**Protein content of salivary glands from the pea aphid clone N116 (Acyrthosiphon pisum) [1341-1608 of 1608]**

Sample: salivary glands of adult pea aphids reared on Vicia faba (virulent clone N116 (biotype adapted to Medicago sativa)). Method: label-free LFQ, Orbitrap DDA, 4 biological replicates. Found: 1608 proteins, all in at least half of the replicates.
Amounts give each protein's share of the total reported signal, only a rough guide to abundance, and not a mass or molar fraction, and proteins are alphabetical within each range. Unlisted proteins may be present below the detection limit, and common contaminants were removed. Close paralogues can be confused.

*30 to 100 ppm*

| gene or accession | protein name |
| --- | --- |
| ACPISUM_000080-T1 | protein lava lamp |
| ACPISUM_000117-T1 | serine/threonine-protein phosphatase 2A 56 kDa regulatory subunit epsilon isoform |
| ACPISUM_000189-T2 | prolyl 4-hydroxylase subunit alpha-1 isoform X1 |
| ACPISUM_000217-T2 | copine-8-like isoform X1 |
| ACPISUM_000233-T1 | iron-sulfur cluster assembly enzyme ISCU, mitochondrial-like |
| ACPISUM_000661-T1 | tetratricopeptide repeat protein 14 homolog isoform X1 |
| ACPISUM_000766-T1 | ubiquinone biosynthesis protein COQ9, mitochondrial |
| ACPISUM_000818-T1 | probable pyruvate dehydrogenase E1 component subunit alpha, mitochondrial |
| ACPISUM_000970-T1 | proton-coupled amino acid transporter 2-like isoform X2 |
| ACPISUM_001078-T2 | interaptin isoform X3 |
| ACPISUM_001743-T1 | protein argonaute-2 isoform X1 |
| ACPISUM_001880-T1 | glutathione S-transferase 1-1-like |
| ACPISUM_001895-T1 | UDP-glucuronosyltransferase 2C1-like |
| ACPISUM_002074-T2 | uncharacterized protein LOC100573471 isoform X5 |
| ACPISUM_002198-T2 | short-chain dehydrogenase/reductase family 16C member 6-like isoform X2 |
| ACPISUM_002236-T1 | pumilio homolog 2 isoform X1 |
| ACPISUM_002249-T1 | protein 5NUC-like |
| ACPISUM_002519-T1 | fatty acyl-CoA hydrolase precursor, medium chain |
| ACPISUM_002677-T1 | cAMP-dependent protein kinase catalytic subunit |
| ACPISUM_002912-T1 | serine/threonine-protein phosphatase PP1-beta catalytic subunit |
| ACPISUM_002942-T1 | cuticle protein 19.8-like |
| ACPISUM_003006-T1 | probable cytochrome P450 6a13 |
| ACPISUM_003487-T1 | lisH domain-containing protein ARMC9-like isoform X1 |
| ACPISUM_004332-T3 | serine/arginine repetitive matrix protein 2 isoform X1 |
| ACPISUM_004792-T1 | protein GPR107 |
| ACPISUM_005101-T1 | casein kinase I isoform X1 |
| ACPISUM_005107-T1 | replication protein A 14 kDa subunit-like |
| ACPISUM_005276-T3 | protein couch potato isoform X2 |
| ACPISUM_005396-T1 | glutathione S-transferase theta-1 |
| ACPISUM_005735-T1 | splicing factor 1 |
| ACPISUM_005791-T1 | ubiquitin thioesterase OTU1 |
| ACPISUM_005806-T1 | cubilin |
| ACPISUM_005834-T1 | lysosomal Pro-X carboxypeptidase |
| ACPISUM_005928-T1 | sniffer isoform 1 |
| ACPISUM_006351-T1 | 85/88 kDa calcium-independent phospholipase A2 |
| ACPISUM_006622-T1 | uncharacterized protein LOC100574813 |
| ACPISUM_006848-T1 | endoplasmic reticulum aminopeptidase 2-like |
| ACPISUM_006856-T1 | phosphopantothenate--cysteine ligase |
| ACPISUM_007154-T1 | actin-related protein 2/3 complex subunit 3 |
| ACPISUM_007431-T1 | RuvB-like 1 |
| ACPISUM_007485-T1 | hypertrehalosaemic prohormone-like |
| ACPISUM_007630-T1 | GTPase KRas isoform X2 |
| ACPISUM_007766-T1 | alpha-aminoadipic semialdehyde synthase, mitochondrial isoform X1 |
| ACPISUM_008100-T1 | UDP-glucose 4-epimerase 3 |
| ACPISUM_008101-T1 | epidermal growth factor receptor substrate 15-like 1 |
| ACPISUM_008343-T1 | FAS-associated factor 2 |
| ACPISUM_008362-T1 | cubilin |
| ACPISUM_008364-T1 | cubilin |
| ACPISUM_008576-T1 | mitochondrial import receptor subunit TOM70 |
| ACPISUM_008636-T1 | V-type proton ATPase 116 kDa subunit a isoform X3 |
| ACPISUM_008864-T1 | transformer-2 protein homolog beta isoform X2 |
| ACPISUM_008929-T1 | uncharacterized protein LOC103308725 |
| ACPISUM_009047-T2 | dihydropyrimidine dehydrogenase |
| ACPISUM_009072-T1 | choline transporter-like protein 1 |
| ACPISUM_009076-T1 | serine/arginine-rich splicing factor 1A |
| ACPISUM_009101-T1 | multidrug resistance-associated protein 1 isoform X1 |
| ACPISUM_009132-T1 | amphiphysin isoform X1 |
| ACPISUM_009137-T1 | uncharacterized protein LOC103308749 |
| ACPISUM_009574-T1 | cartilage oligomeric matrix protein |
| ACPISUM_009836-T1 | protein phosphatase methylesterase 1 |
| ACPISUM_009875-T1 | N(G),N(G)-dimethylarginine dimethylaminohydrolase 1 |
| ACPISUM_009910-T1 | neuroglian isoform X2 |
| ACPISUM_010084-T1 | LETM1 and EF-hand domain-containing protein anon-60Da, mitochondrial |
| ACPISUM_010179-T1 | phospholipase A-2-activating protein |
| ACPISUM_010204-T1 | UDP-glucose 6-dehydrogenase |
| ACPISUM_010267-T1 | alpha-tocopherol transfer protein-like isoform X1 |
| ACPISUM_010453-T1 | repressed by EFG1 protein 1-like isoform X2 |
| ACPISUM_010581-T1 | endocuticle structural glycoprotein SgAbd-2-like |
| ACPISUM_010724-T1 | pyruvate dehydrogenase (acetyl-transferring) kinase, mitochondrial |
| ACPISUM_010775-T1 | endochitinase |
| ACPISUM_010831-T1 | MAGUK p55 subfamily member 7 isoform X1 |
| ACPISUM_010862-T1 | T-complex protein 11-like protein 1 |
| ACPISUM_011038-T1 | protein ABHD16A |
| ACPISUM_011385-T1 | lon protease homolog, mitochondrial |
| ACPISUM_011390-T1 | beta-galactosidase-like isoform X1 |
| ACPISUM_011416-T1 | N-alpha-acetyltransferase 15, NatA auxiliary subunit |
| ACPISUM_011463-T1 | mediator of RNA polymerase II transcription subunit 15-like |
| ACPISUM_011572-T1 | oxysterol-binding protein-related protein 9 |
| ACPISUM_011597-T1 | ADP-ribosylation factor GTPase-activating protein 1 isoform X2 |
| ACPISUM_011815-T1 | cytoplasmic dynein 1 light intermediate chain 2-like |
| ACPISUM_011856-T1 | ruvB-like 2 |
| ACPISUM_012032-T1 | protein transport protein Sec31A |
| ACPISUM_012274-T1 | twitchin isoform X1 |
| ACPISUM_012288-T1 | AP-2 complex subunit mu |
| ACPISUM_012454-T1 | fatty acid synthase |
| ACPISUM_012459-T1 | UBX domain-containing protein 6 |
| ACPISUM_012545-T1 | syntaxin-binding protein 5 isoform X2 |
| ACPISUM_012753-T1 | bolA-like protein 3 |
| ACPISUM_012789-T1 | DNA damage-binding protein 1 |
| ACPISUM_013007-T1 | interleukin enhancer-binding factor 2 homolog |
| ACPISUM_013284-T1 | programmed cell death protein 5 |
| ACPISUM_013297-T1 | zinc transporter 7 |
| ACPISUM_013693-T1 | uncharacterized protein LOC100163518 |
| ACPISUM_013757-T1 | dynamin-like 120 kDa protein, mitochondrial isoform X1 |
| ACPISUM_013952-T1 | protein TFG-like |
| ACPISUM_014073-T1 | protein tweety-like isoform X1 |
| ACPISUM_014080-T1 | NADH dehydrogenase [ubiquinone] 1 alpha subcomplex subunit 11 |
| ACPISUM_014090-T2 | methylcrotonoyl-CoA carboxylase subunit alpha, mitochondrial isoform X2 |
| ACPISUM_014112-T1 | inosine triphosphate pyrophosphatase |
| ACPISUM_014189-T1 | beta-1,4-N-acetylgalactosaminyltransferase bre-4-like isoform X1 |
| ACPISUM_014205-T1 | mRNA-decapping enzyme 1B |
| ACPISUM_014280-T1 | probable multidrug resistance-associated protein lethal(2)03659 isoform X1 |
| ACPISUM_014394-T1 | signal transducing adapter molecule 1 |
| ACPISUM_014611-T1 | ubiquitin conjugation factor E4 A |
| ACPISUM_014615-T1 | sphingosine-1-phosphate lyase |
| ACPISUM_014661-T1 | dnaJ homolog subfamily C member 22 |
| ACPISUM_014707-T1 | hemocytin |
| ACPISUM_014850-T1 | nucleolar protein 56 |
| ACPISUM_014982-T1 | rabankyrin-5 isoform X1 |
| ACPISUM_015012-T1 | ATP-dependent Clp protease proteolytic subunit, mitochondrial |
| ACPISUM_015321-T2 | polymerase delta-interacting protein 3 isoform X2 |
| ACPISUM_015339-T1 | gamma-aminobutyric acid receptor-associated protein |
| ACPISUM_015745-T1 | uncharacterized protein LOC111029567 isoform X1 |
| ACPISUM_015762-T1 | dolichyl-diphosphooligosaccharide--protein glycosyltransferase subunit STT3B |
| ACPISUM_015836-T1 | cGMP-dependent protein kinase, isozyme 2 forms cD4/T1/T3A/T3B isoform X4 |
| ACPISUM_016113-T1 | disulfide-isomerase C1F5.02 |
| ACPISUM_016151-T1 | pre-mRNA-processing-splicing factor 8 |
| ACPISUM_016200-T1 | cytochrome c oxidase subunit 6C |
| ACPISUM_016375-T1 | putative U5 small nuclear ribonucleoprotein 200 kDa helicase |
| ACPISUM_016622-T1 | uncharacterized protein LOC100163961 |
| ACPISUM_016871-T1 | dynein heavy chain, cytoplasmic isoform X1 |
| ACPISUM_016928-T1 | spermidine synthase |
| ACPISUM_017131-T1 | probable phospholipid-transporting ATPase IIB |
| ACPISUM_017280-T1 | adenine phosphoribosyltransferase-like |
| ACPISUM_017929-T1 | type I inositol 1,4,5-trisphosphate 5-phosphatase isoform X2 |
| ACPISUM_018278-T1 | translocation protein SEC62 |
| ACPISUM_018322-T1 | calcineurin subunit B type 2 |
| ACPISUM_018372-T1 | methylcrotonoyl-CoA carboxylase beta chain, mitochondrial |
| ACPISUM_018511-T1 | probable prefoldin subunit 4 |
| ACPISUM_018519-T2 | fatty acid synthase |
| ACPISUM_018528-T1 | uncharacterized protein LOC100569913 |
| ACPISUM_018602-T1 | serine/threonine-protein phosphatase 6 regulatory subunit 3 isoform X1 |
| ACPISUM_018604-T1 | Syntaxin-12 |
| ACPISUM_018684-T1 | eukaryotic translation initiation factor 4 gamma 2 |
| ACPISUM_018782-T1 | eukaryotic translation initiation factor 2A |
| ACPISUM_019066-T2 | eIF-2-alpha kinase activator GCN1 |
| ACPISUM_019073-T1 | GTP:AMP phosphotransferase AK3, mitochondrial |
| ACPISUM_019179-T1 | CAD protein |
| ACPISUM_019430-T1 |  |
| ACPISUM_019649-T1 | midkine and pleiotrophin 2, isoform E |
| ACPISUM_020049-T1 | receptor-type tyrosine-protein phosphatase N2 isoform X2 |
| ACPISUM_020072-T1 | solute carrier family 2, facilitated glucose transporter member 1-like isoform X2 |
| ACPISUM_020107-T1 | ragulator complex protein LAMTOR1 |
| ACPISUM_020108-T1 | protein YIPF1 |
| ACPISUM_020643-T1 | uncharacterized protein LOC100160953 precursor |
| ACPISUM_020731-T1 | metal transporter CNNM4 isoform X1 |
| ACPISUM_020805-T1 | protein 4.1 homolog isoform X1 |
| ACPISUM_020850-T1 | skin secretory protein xP2-like |
| ACPISUM_020929-T1 | 39S ribosomal protein L12, mitochondrial |
| ACPISUM_020991-T1 | odorant-binding protein 5 |
| ACPISUM_021005-T1 | phenylalanine--tRNA ligase alpha subunit |
| ACPISUM_021120-T1 | L-threonine ammonia-lyase |
| ACPISUM_021138-T1 | uridine 5-monophosphate synthase |
| ACPISUM_021338-T1 | proteoglycan 4-like |
| ACPISUM_021345-T1 | acylamino-acid-releasing enzyme-like |
| ACPISUM_021416-T1 | V-type proton ATPase 116 kDa subunit a isoform X1 |
| ACPISUM_021664-T1 | nucleolar protein 58 |
| ACPISUM_021768-T1 | intersectin-1 isoform X1 |
| ACPISUM_021797-T1 | Golgi integral membrane protein 4-like isoform X1 |
| ACPISUM_022002-T2 | carboxypeptidase M-like isoform X1 |
| ACPISUM_022061-T1 | uncharacterized protein LOC100160670 |
| ACPISUM_022118-T1 | delta(3,5)-Delta(2,4)-dienoyl-CoA isomerase, mitochondrial |
| ACPISUM_022167-T1 | uncharacterized protein LOC100575643 |
| ACPISUM_022184-T1 | talin-1 isoform X1 |
| ACPISUM_022333-T1 | actin-related protein 2/3 complex subunit 2 |
| ACPISUM_022391-T1 | vitellogenin isoform X1 |
| ACPISUM_022507-T1 | neural proliferation differentiation and control protein 1 |
| ACPISUM_022566-T1 | inositol-trisphosphate 3-kinase B isoform X1 |
| ACPISUM_022608-T1 | ATP synthase subunit e, mitochondrial |
| ACPISUM_022942-T1 | UDP-glucose 4-epimerase-like |
| ACPISUM_022999-T1 | cuticle protein 7-like |
| ACPISUM_023095-T1 | probable dolichol-phosphate mannosyltransferase |
| ACPISUM_023143-T1 | protein odr-4 homolog |
| ACPISUM_023537-T1 | neuroglobin-like |
| ACPISUM_023543-T1 | NIF3-like protein 1 |
| ACPISUM_023674-T1 | zinc finger protein 507-like isoform X2 |
| ACPISUM_023955-T1 | xaa-Pro dipeptidase |
| ACPISUM_023963-T1 | ras-related protein Rac1 |
| ACPISUM_024021-T1 | myrosinase 1-like |
| ACPISUM_024108-T1 | four and a half LIM domains protein 2 isoform X8 |
| ACPISUM_024268-T1 | carnitine O-palmitoyltransferase 1, liver isoform isoform X1 |
| ACPISUM_024544-T1 | very-long-chain 3-oxoacyl-CoA reductase-like |
| ACPISUM_024608-T1 | mucin-5AC-like isoform X2 |
| ACPISUM_024622-T1 | eukaryotic translation initiation factor 5B |
| ACPISUM_024771-T1 | U1 small nuclear ribonucleoprotein A |
| ACPISUM_025264-T1 |  |
| ACPISUM_025301-T1 | viral IAP-associated factor homolog |
| ACPISUM_025473-T1 | RNA polymerase II transcriptional coactivator |
| ACPISUM_027278-T1 | ras-related protein Rab-8A isoform X2 |
| ACPISUM_029874-T2 | cuticle protein |

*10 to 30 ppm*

| id | description |
| --- | --- |
| ACPISUM_000044-T2 | la-related protein 1 isoform X3 |
| ACPISUM_000119-T2 | 3(2),5-bisphosphate nucleotidase 1 |
| ACPISUM_000187-T1 | sentrin-specific protease 8 |
| ACPISUM_000435-T1 | zinc finger protein 512B-like |
| ACPISUM_000910-T1 | cuticle protein 16.5-like |
| ACPISUM_001083-T1 | acid phosphatase type 7 |
| ACPISUM_001272-T1 | carboxypeptidase E-like |
| ACPISUM_001613-T1 | glycine dehydrogenase (decarboxylating), mitochondrial |
| ACPISUM_001982-T1 | calexcitin-2 |
| ACPISUM_002276-T3 | microtubule-associated protein tau isoform X1 |
| ACPISUM_002887-T1 | U1 small nuclear ribonucleoprotein 70 kDa |
| ACPISUM_003037-T1 | fasciclin-2 isoform X1 |
| ACPISUM_003424-T1 | beta-hexosaminidase subunit beta-like |
| ACPISUM_004604-T1 | leucine-rich repeats and immunoglobulin-like domains protein 2 |
| ACPISUM_005454-T1 | serine/threonine-protein phosphatase 6 catalytic subunit |
| ACPISUM_005618-T1 | Agglucetin subunit alpha-1 |
| ACPISUM_005842-T1 | zinc finger protein-like |
| ACPISUM_006528-T1 | ras-related protein Ral-a isoform X1 |
| ACPISUM_006529-T1 | MICOS complex subunit MIC10-like |
| ACPISUM_008303-T1 | splicing factor 3B subunit 2 |
| ACPISUM_009189-T2 | 6-phosphofructo-2-kinase/fructose-2,6-bisphosphatase isoform X3 |
| ACPISUM_009364-T1 | sodium/potassium-transporting ATPase subunit alpha isoform X3 |
| ACPISUM_009512-T1 | presequence protease, mitochondrial |
| ACPISUM_009870-T1 | transport and Golgi organization protein 1 isoform X1 |
| ACPISUM_012302-T1 | protein FAM136A-like |
| ACPISUM_012455-T1 | fatty acid synthase |
| ACPISUM_012480-T1 | uncharacterized protein LOC111031373 isoform X1 |
| ACPISUM_012793-T2 | coiled-coil domain-containing protein 6 isoform X1 |
| ACPISUM_012880-T1 | signal recognition particle receptor subunit alpha homolog |
| ACPISUM_013253-T1 | cuticle protein 21-like |
| ACPISUM_013415-T1 | WD repeat-containing protein 7 isoform X1 |
| ACPISUM_013439-T2 | nucleolar and coiled-body phosphoprotein 1 isoform X2 |
| ACPISUM_013796-T1 | myrosinase 1-like |
| ACPISUM_013847-T1 | ER membrane protein complex subunit 1 isoform X1 |
| ACPISUM_014013-T1 | collagen alpha-5(IV) chain isoform X20 |
| ACPISUM_014416-T1 | apoptotic chromatin condensation inducer in the nucleus |
| ACPISUM_014942-T1 | trans-1,2-dihydrobenzene-1,2-diol dehydrogenase-like |
| ACPISUM_015180-T1 | protein kinase shaggy isoform X2 |
| ACPISUM_016118-T1 | putative histone-lysine N-methyltransferase 1 |
| ACPISUM_016310-T1 | phosphoacetylglucosamine mutase |
| ACPISUM_016330-T1 | transcription elongation regulator 1 |
| ACPISUM_017631-T1 | mitochondrial import inner membrane translocase subunit Tim9 |
| ACPISUM_017773-T1 | uncharacterized protein LOC111031478 |
| ACPISUM_017957-T1 | OCIA domain-containing protein 1 |
| ACPISUM_018184-T1 | phosphatidylinositol 4-kinase type 2-alpha isoform X1 |
| ACPISUM_018327-T1 | membrane metallo-endopeptidase-like 1 isoform X2 |
| ACPISUM_018899-T1 | cullin-2 |
| ACPISUM_019307-T1 | 2-hydroxyacyl-CoA lyase 1 |
| ACPISUM_019332-T1 | agrin |
| ACPISUM_019344-T2 | short-chain dehydrogenase/reductase family 16C member 6-like isoform X2 |
| ACPISUM_019346-T1 | 17-beta-hydroxysteroid dehydrogenase 13-like |
| ACPISUM_019396-T1 | protein CWC15 homolog |
| ACPISUM_019679-T1 | exportin-1 |
| ACPISUM_019685-T1 | lysosomal acid phosphatase-like |
| ACPISUM_020022-T1 | putative leucine-rich repeat-containing protein DDB_G0290503 isoform X1 |
| ACPISUM_020234-T2 | flotillin-1 isoform X2 |
| ACPISUM_020364-T1 | malectin |
| ACPISUM_020563-T1 | protein Mo25 |
| ACPISUM_020576-T1 | troponin C |
| ACPISUM_020762-T1 | stromal interaction molecule homolog isoform X1 |
| ACPISUM_021091-T1 | C-type lectin 37Da isoform X2 |
| ACPISUM_021119-T1 | L-threonine dehydratase catabolic TdcB |
| ACPISUM_021209-T1 | mitochondrial import inner membrane translocase subunit TIM50-C-like |
| ACPISUM_021221-T1 | protein LSM12 homolog |
| ACPISUM_021751-T1 | glyoxylate reductase/hydroxypyruvate reductase-like |
| ACPISUM_021783-T1 | alpha-(1,6)-fucosyltransferase-like |
| ACPISUM_022276-T1 | aarF domain-containing protein kinase 4 |
| ACPISUM_022465-T1 | FUN14 domain-containing protein 1-like isoform X1 |
| ACPISUM_023307-T1 | pre-mRNA-splicing factor SPF27 |
| ACPISUM_023518-T1 | mitochondrial glutamate carrier 1-like |
| ACPISUM_023525-T1 | innexin inx7 |
| ACPISUM_023675-T1 | protein YIF1B |
| ACPISUM_024351-T1 | ubiquitin fusion degradation protein 1 homolog |
| ACPISUM_024752-T2 | peroxiredoxin-4-like isoform X3 |
| ACPISUM_025240-T1 | aminopeptidase N |
| ACPISUM_025469-T1 | ensconsin isoform X18 |

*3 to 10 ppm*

| id | protein |
| --- | --- |
| ACPISUM_003479-T1 | phosphoribosylformylglycinamidine synthase |
| ACPISUM_014696-T2 | peroxidase-like |